## Rattus norvegicus rRNA biogenesis protein RRP36 (Rrp36)

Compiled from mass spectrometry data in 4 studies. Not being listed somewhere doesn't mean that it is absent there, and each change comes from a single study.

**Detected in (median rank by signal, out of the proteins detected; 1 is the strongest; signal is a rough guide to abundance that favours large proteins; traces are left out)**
  R28 cells	rank 2800 of 4200 (1 study)
  hippocampus	rank 3000 of 4400 (1 study)
  neurointermediate lobe of pituitary	rank 4800 of 7800 (1 study)
  INS-1E cells	rank 7000 of 10000 (1 study)

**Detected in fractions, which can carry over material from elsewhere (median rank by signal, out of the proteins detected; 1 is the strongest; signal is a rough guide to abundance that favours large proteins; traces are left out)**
  INS-1E cells, nucleus	rank 2300 of 9300 (1 study)

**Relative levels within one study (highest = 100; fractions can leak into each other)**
  fractions of INS-1E cells: nucleus 100, membranes 10, whole 8

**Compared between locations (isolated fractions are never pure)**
  nucleus vs total lysate — Rattus norvegicus INS-1E cells — 11× higher (n=3)